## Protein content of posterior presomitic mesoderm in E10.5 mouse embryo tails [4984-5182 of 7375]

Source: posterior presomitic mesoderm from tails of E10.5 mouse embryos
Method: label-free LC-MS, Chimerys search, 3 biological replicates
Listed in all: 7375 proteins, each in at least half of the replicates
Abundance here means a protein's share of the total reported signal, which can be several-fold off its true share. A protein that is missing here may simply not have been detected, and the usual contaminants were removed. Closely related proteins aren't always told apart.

Tbc1d4 (TBC1 domain family member 4) [Q8BYJ6]: 5.6 ppm
Snap29 (Synaptosomal-associated protein 29) [Q9ERB0]: 5.6 ppm
Zdhhc5 (Palmitoyltransferase ZDHHC5) [Q8VDZ4]: 5.5 ppm
Sgo1 (Shugoshin 1) [Q9CXH7]: 5.5 ppm
Spp2 (Secreted phosphoprotein 24) [Q8K1I3]: 5.5 ppm
Gsdme (Deafness, autosomal dominant 5 (Human)) [Q3TBE9]: 5.5 ppm
Sun1 (SUN domain-containing protein 1) [Q9D666]: 5.5 ppm
Sh2b1 (SH2B adapter protein 1) [Q91ZM2]: 5.5 ppm
Ndufaf7 (Protein arginine methyltransferase NDUFAF7, mitochondrial) [Q9CWG8]: 5.5 ppm
Cep192 (Centrosomal protein 192) [E9Q4Y4]: 5.5 ppm
Mafg (Transcription factor MafG) [O54790]: 5.5 ppm
Ccdc97 (Coiled-coil domain-containing protein 97) [Q9DBT3]: 5.5 ppm
Spen (Msx2-interacting protein) [Q62504]: 5.5 ppm
Agpat1 (1-acyl-sn-glycerol-3-phosphate acyltransferase) [A0A0R4J263]: 5.5 ppm
Tram1 (Translocating chain-associated membrane protein) [Q3UAT2]: 5.5 ppm
Pla2g4a (Cytosolic phospholipase A2) [P47713]: 5.5 ppm
Commd8 (COMM domain containing 8) [Q4QQP1]: 5.5 ppm
Mbd1 (Methyl-CpG-binding domain protein 1) [Q9Z2E2]: 5.5 ppm
Zcchc9 (Zinc finger CCHC domain-containing protein 9) [Q8R1J3]: 5.5 ppm
Fbxo3 (F-box only protein 3) [Q9DC63]: 5.5 ppm
Yaf2 (YY1-associated factor 2) [Q99LW6]: 5.5 ppm
Akirin2 (Akirin-2) [B1AXD8]: 5.5 ppm
Dtnbp1 (Dysbindin) [K3W4R3]: 5.4 ppm
Slc12a9 (Solute carrier family 12 member 9) [Q99MR3]: 5.4 ppm
Tmx4 (Thioredoxin-related transmembrane protein 4) [Q8C0L0]: 5.4 ppm
Ass1 (Argininosuccinate synthase) [P16460]: 5.4 ppm
Q3U6N9 (UPF0488 protein C8orf33 homolog): 5.4 ppm
Asap1 (Arf-GAP with SH3 domain, ANK repeat and PH domain-containing protein 1) [E9QN63]: 5.4 ppm
Cd40 (Tumor necrosis factor receptor superfamily member 5) [P27512]: 5.4 ppm
Rsbn1l (MCG120108, isoform CRA_a) [D3Z0K6]: 5.4 ppm
Mtcl1 (Microtubule cross-linking factor 1) [Q3UHU5]: 5.4 ppm
Bsdc1 (BSD domain-containing protein 1) [Q80Y55]: 5.4 ppm
Fzd1 (Frizzled-1) [O70421]: 5.4 ppm
Crb2 (Protein crumbs homolog 2) [Q80YA8]: 5.4 ppm
Gmeb1 (Glucocorticoid modulatory element-binding protein 1) [Q9JL60]: 5.4 ppm
Ears2 (Nondiscriminating glutamyl-tRNA synthetase EARS2, mitochondrial) [Q9CXJ1]: 5.4 ppm
Map1lc3a (Microtubule-associated protein 1 light chain 3 alpha) [Q91VR7]: 5.4 ppm
Ndn (Necdin) [P25233]: 5.4 ppm
Ocrl (Inositol polyphosphate 5-phosphatase OCRL) [Q6NVF0]: 5.4 ppm
Prodh (Proline dehydrogenase 1, mitochondrial) [Q9WU79]: 5.4 ppm
Ccdc90b (Coiled-coil domain-containing protein 90B, mitochondrial) [Q8C3X2]: 5.4 ppm
Nkiras2 (NF-kappa-B inhibitor-interacting Ras-like protein 2) [Q9CR56]: 5.3 ppm
Vrk3 (Serine/threonine-protein kinase VRK3) [Q8K3G5]: 5.3 ppm
Mrpl50 (Large ribosomal subunit protein mL50) [Q8VDT9]: 5.3 ppm
Commd7 (Commd7 protein) [Q56A13]: 5.3 ppm
Ciao3 (Cytosolic iron-sulfur assembly component 3) [Q7TMW6]: 5.3 ppm
Gclc (Glutamate-cysteine ligase, catalytic subunit, isoform CRA_c) [Q3TEF1]: 5.3 ppm
Endog (Endonuclease G, mitochondrial) [O08600]: 5.3 ppm
Nsun6 (tRNA (cytosine(72)-C(5))-methyltransferase NSUN6) [Q7TS68]: 5.3 ppm
Mnx1 (Homeobox gene HB9) [A2RSX2]: 5.3 ppm
Pygm (Glycogen phosphorylase, muscle form) [Q9WUB3]: 5.3 ppm
Hmbox1 (Homeobox-containing protein 1) [H3BKF8]: 5.3 ppm
Ankmy2 (Ankyrin repeat and MYND domain-containing protein 2) [Q3TPE9]: 5.3 ppm
Pxylp1 (2-phosphoxylose phosphatase 1) [Q8BHA9]: 5.3 ppm
Slc25a51 (Solute carrier family 25 member 51) [A2AKW0]: 5.3 ppm
Ckap2l (Cytoskeleton-associated protein 2-like) [Q7TS74]: 5.3 ppm
Dhx57 (Putative ATP-dependent RNA helicase DHX57) [Q6P5D3]: 5.3 ppm
Nedd4l (E3 ubiquitin-protein ligase NEDD4-like) [Q8CFI0]: 5.3 ppm
Yif1b (Protein YIF1B) [A0A140LHN0]: 5.3 ppm
Gstz1 (Maleylacetoacetate isomerase) [Q9WVL0]: 5.2 ppm
Gatb (Glutamyl-tRNA(Gln) amidotransferase subunit B, mitochondrial) [Q99JT1]: 5.2 ppm
Txndc15 (Thioredoxin domain-containing protein 15) [Q6P6J9]: 5.2 ppm
Impa2 (Putative uncharacterized protein) [Q3TC14]: 5.2 ppm
Ikbip (Inhibitor of nuclear factor kappa-B kinase-interacting protein) [E9QMH7]: 5.2 ppm
Dctn5 (Putative uncharacterized protein) [Q3UK85]: 5.2 ppm
Emc10 (ER membrane protein complex subunit 10) [A0A0X1KG67]: 5.2 ppm
Rbmx2 (RNA-binding motif protein, X-linked 2) [Q8R0F5]: 5.2 ppm
Zfp57 (Zinc finger protein 57) [Q8C6P8]: 5.2 ppm
Ptpra (Receptor-type tyrosine-protein phosphatase) [Q91V35]: 5.2 ppm
Zadh2 (Zinc binding alcohol dehydrogenase, domain containing 2) [Q14AZ9]: 5.2 ppm
Tmem263 (Transmembrane protein 263) [Q9DAM7]: 5.2 ppm
Osbpl10 (Oxysterol-binding protein-related protein 10) [S4R1M9]: 5.2 ppm
Acap2 (Centaurin beta 2) [D4AFX6]: 5.2 ppm
Pik3r2 (Phosphatidylinositol 3-kinase regulatory subunit beta) [O08908]: 5.2 ppm
Pex6 (Peroxisomal ATPase PEX6) [Q99LC9]: 5.2 ppm
Des (Desmin) [P31001]: 5.2 ppm
Fam118b (Protein FAM118B) [Q8C569]: 5.2 ppm
Ibtk (Inhibitor of Bruton tyrosine kinase) [Q6ZPR6]: 5.2 ppm
Rpusd4 (Pseudouridylate synthase RPUSD4, mitochondrial) [Q9CWX4]: 5.2 ppm
Lemd3 (Inner nuclear membrane protein Man1) [D3YU56]: 5.2 ppm
Abhd16a (Phosphatidylserine lipase ABHD16A) [Q9Z1Q2]: 5.2 ppm
Ip6k1 (Kinase) [Q6A097]: 5.2 ppm
Kansl3 (KAT8 regulatory NSL complex subunit 3) [A2RSY1]: 5.2 ppm
Tmem245 (Transmembrane protein 245) [D3YWD3]: 5.2 ppm
Nfyb (Putative uncharacterized protein) [Q8C590]: 5.2 ppm
Zfp644 (Zinc finger protein 644) [E9QA22]: 5.2 ppm
Kdm2b (Lysine-specific demethylase 2B) [Q6P1G2]: 5.2 ppm
Psen1 (Presenilin) [Q3UYK2]: 5.2 ppm
Tom1l1 (Jerry protein) [Q7TNI6]: 5.1 ppm
Gkap1 (G kinase-anchoring protein 1) [Q9JMB0]: 5.1 ppm
Ndrg1 (N-myc downstream regulated gene 1) [B7ZWC0]: 5.1 ppm
F11r (Junctional adhesion molecule A) [O88792]: 5.1 ppm
Tmem126a (Transmembrane protein 126A) [Q9D8Y1]: 5.1 ppm
Jmjd7 (Bifunctional peptidase and (3S)-lysyl hydroxylase Jmjd7) [P0C872]: 5.1 ppm
Bcs1l (Mitochondrial chaperone BCS1) [Q9CZP5]: 5.1 ppm
Tasor2 (Protein TASOR 2) [Q5DTT3]: 5.1 ppm
Islr (Immunoglobulin superfamily containing leucine-rich repeat protein) [Q6GU68]: 5.1 ppm
Znf574 (Zinc finger protein 574) [Q8BY46]: 5.1 ppm
Pex13 (Peroxisomal membrane protein PEX13) [Q9D0K1]: 5.1 ppm
Daxx (Putative uncharacterized protein) [Q3UIV3]: 5.1 ppm
Tagln3 (Transgelin-3) [Q9R1Q8]: 5.1 ppm
Pygo2 (Pygopus 2) [Q80V76]: 5.1 ppm
Map3k3 (Mitogen-activated protein kinase kinase kinase 3) [Q61084]: 5.1 ppm
Tm9sf1 (Transmembrane 9 superfamily member 1) [Q9DBU0]: 5.1 ppm
Sqle (Squalene monooxygenase) [P52019]: 5.1 ppm
Usp1 (Ubiquitin carboxyl-terminal hydrolase 1) [Q8BJQ2]: 5.1 ppm
Lamb2 (Laminin subunit beta-2) [Q61292]: 5.1 ppm
Lrch1 (Putative uncharacterized protein) [Q3UP01]: 5.1 ppm
Ypel5 (Protein yippee-like 5) [P62700]: 5.1 ppm
Q9D7E4 (UPF0449 protein C19orf25 homolog): 5.1 ppm
Pcolce (Procollagen C-endopeptidase enhancer 1) [Q61398]: 5.1 ppm
Znf280c (Zinc finger protein 280C) [Q6P3Y5]: 5.1 ppm
Nadk (NAD kinase) [P58058]: 5.1 ppm
Smug1 (Single-strand selective monofunctional uracil DNA glycosylase) [Q6P5C5]: 5.1 ppm
Cfap418 (Cilia- and flagella-associated protein 418) [Q3UJP5]: 5.1 ppm
Akap10 (A-kinase anchor protein 10, mitochondrial) [O88845]: 5 ppm
Dph6 (Diphthine--ammonia ligase) [Q9CQ28]: 5 ppm
Pcif1 (Putative uncharacterized protein) [Q542C3]: 5 ppm
Nrm (Nurim) [Q8VC65]: 5 ppm
Znf865 (Zinc finger protein 865) [Q3U3I9]: 5 ppm
Lix1l (LIX1-like protein) [G3X9C8]: 5 ppm
Vamp8 (Vesicle-associated membrane protein 8) [A0A0R4J0R1]: 5 ppm
Rigi (Antiviral innate immune response receptor RIG-I) [Q6Q899]: 5 ppm
Prkab1 (Putative uncharacterized protein) [Q3U5I9]: 5 ppm
Polr2m (DNA-directed RNA polymerase II subunit GRINL1A) [Q6P6I6]: 5 ppm
Slc43a1 (Large neutral amino acids transporter small subunit 3) [G3X8X3]: 5 ppm
Spg21 (Maspardin) [Q9CQC8]: 5 ppm
Znf503 (Zinc finger protein 503) [Q7TMA2]: 5 ppm
Ift56 (Intraflagellar transport protein 56) [Q8BS45]: 5 ppm
Ammecr1 (Nuclear protein AMMECR1) [Q9JHT5]: 5 ppm
Ppp1r12c (Protein phosphatase 1 regulatory subunit 12C) [Q3UMT1]: 5 ppm
Lyplal1 (Lysophospholipase-like protein 1) [Q3UFF7]: 5 ppm
Tefm (Transcription elongation factor, mitochondrial) [Q5SSK3]: 5 ppm
Mgat1 (Mannoside acetylglucosaminyltransferase 1, isoform CRA_a) [Q544F0]: 4.9 ppm
Timm10b (Mitochondrial import inner membrane translocase subunit Tim10 B) [Q9WV96]: 4.9 ppm
Stard10 (Stard10 protein) [Q66JR2]: 4.9 ppm
Chchd1 (Small ribosomal subunit protein mS37) [Q9CQA6]: 4.9 ppm
Six4 (Homeobox protein SIX4) [Q61321]: 4.9 ppm
Cenpk (Centromere protein K) [A0A0R4J037]: 4.9 ppm
Slc25a17 (Peroxisomal membrane protein PMP34) [O70579]: 4.9 ppm
Glcci1 (Glucocorticoid-induced transcript 1 protein) [E9QKK4]: 4.9 ppm
Smcr8 (Guanine nucleotide exchange protein SMCR8) [Q3UMB5]: 4.9 ppm
Mrpl35 (Large ribosomal subunit protein bL35m) [Q9CQL6]: 4.9 ppm
Chmp1b (Charged multivesicular body protein 1b) [Q3TJ28]: 4.9 ppm
Pak3 (PAK3cb protein) [B1GX81]: 4.9 ppm
Lmna (Prelamin-A/C) [P48678]: 4.9 ppm
Ahcyl2 (Putative adenosylhomocysteinase 3) [Q68FL4]: 4.9 ppm
Ccdc117 (Coiled-coil domain-containing protein 117) [Q6PB51]: 4.9 ppm
Lamtor5 (Ragulator complex protein LAMTOR5) [G3UW70]: 4.9 ppm
Mcoln3 (Mucolipin 3) [Q3KP77]: 4.9 ppm
Prpf40b (PRP40 pre-mRNA processing factor 40 homolog B (Yeast)) [A0A0R4J1S2]: 4.9 ppm
Smurf2 (E3 ubiquitin-protein ligase SMURF2) [A2A5Z6]: 4.9 ppm
Efnb1 (Ephrin B1, isoform CRA_a) [Q544L9]: 4.9 ppm
Arl6ip6 (ADP-ribosylation factor-like 6 interacting protein 6) [B2RXU3]: 4.9 ppm
Taf4 (TATA-box-binding protein-associated factor 4) [E9QAP7]: 4.9 ppm
Arrb1 (Beta-arrestin-1) [J3QNU6]: 4.9 ppm
Gabpb2 (GA-binding protein subunit beta-2) [P81069]: 4.9 ppm
Flrt3 (Leucine-rich repeat transmembrane protein FLRT3) [Q8BGT1]: 4.9 ppm
Emc4 (ER membrane protein complex subunit 4) [Q9CZX9]: 4.9 ppm
Tbc1d10a (TBC1 domain family member 10A) [Q5SPX8]: 4.8 ppm
Emc7 (RIKEN cDNA 2900064A13, isoform CRA_b) [Q14C26]: 4.8 ppm
Kif26b (Kinesin-like protein KIF26B) [Q7TNC6]: 4.8 ppm
Tmem70 (Transmembrane protein 70, mitochondrial) [A0A0R4J272]: 4.8 ppm
Ufsp2 (Ufm1-specific protease 2) [Q99K23]: 4.8 ppm
Znf740 (Zinc finger protein 740) [Q6NZQ6]: 4.8 ppm
Mpzl1 (Myelin protein zero-like protein 1) [Q3TEW6]: 4.8 ppm
Fkbpl (FK506-binding protein-like) [O35450]: 4.8 ppm
Nfatc4 (Nuclear factor of activated T-cells, cytoplasmic 4) [Q8K120]: 4.8 ppm
Atpaf2 (ATP synthase mitochondrial F1 complex assembly factor 2) [A0A0R4J1C5]: 4.8 ppm
Septin5 (Septin-5) [Q9Z2Q6]: 4.8 ppm
H2-D1 (H-2 class I histocompatibility antigen, D-B alpha chain) [P01899]: 4.8 ppm
Ap1g2 (AP-1 complex subunit gamma-like 2) [O88512]: 4.8 ppm
Cdkal1 (Threonylcarbamoyladenosine tRNA methylthiotransferase) [Q91WE6]: 4.8 ppm
Klhl25 (Kelch-like protein 25) [Q8R2P1]: 4.8 ppm
Ccdc186 (Coiled-coil domain-containing protein 186) [Q8C9S4]: 4.8 ppm
Cnot6 (CCR4-NOT transcription complex subunit 6) [Q8K3P5]: 4.8 ppm
Gtf2h1 (General transcription factor IIH subunit 1) [E9QKD9]: 4.8 ppm
Plekha7 (Pleckstrin homology domain-containing family A member 7) [A0A0U1RPA0]: 4.8 ppm
AU040320 (Expressed sequence AU040320) [Z4YK56]: 4.8 ppm
Desi1 (Desumoylating isopeptidase 1) [Q9CQT7]: 4.8 ppm
Tacc1 (Transforming acidic coiled-coil-containing protein 1) [F8VQ95]: 4.8 ppm
Q8C3W1 (Uncharacterized protein C1orf198 homolog): 4.8 ppm
Gprc5a (G protein-coupled receptor, family C, group 5, member A) [G5E8C3]: 4.8 ppm
Pkp4 (Plakophilin-4) [Q68FH0]: 4.8 ppm
Dsg2 (Desmoglein-2) [O55111]: 4.8 ppm
Brca1 (Breast cancer type 1 susceptibility protein homolog) [P48754]: 4.7 ppm
Snx30 (Sorting nexin-30) [Q8CE50]: 4.7 ppm
Tnip1 (TNFAIP3-interacting protein 1) [D3Z2W0]: 4.7 ppm
Fahd2a (Oxaloacetate tautomerase Fahd2a, mitochondrial) [Q3TC72]: 4.7 ppm
Scfd2 (Putative uncharacterized protein) [Q3UPD0]: 4.7 ppm
Gatad1 (GATA zinc finger domain-containing protein 1) [Q920S3]: 4.7 ppm
Med13 (Mediator of RNA polymerase II transcription subunit 13) [Q5SWW4]: 4.7 ppm
Bcap29 (Putative uncharacterized protein) [Q542A1]: 4.7 ppm
Hoxb9 (Homeobox protein Hox-B9) [P20615]: 4.7 ppm
Zfp280b (C2H2-type domain-containing protein) [Q3TZW5]: 4.7 ppm
Hic2 (Hypermethylated in cancer 2 protein) [Q9JLZ6]: 4.7 ppm
Mrpl10 (Large ribosomal subunit protein uL10m) [Q3TBW2]: 4.7 ppm
Adamtsl2 (ADAMTS-like 2) [A1A5B7]: 4.7 ppm
Ube2g2 (Putative uncharacterized protein) [Q3UWG7]: 4.7 ppm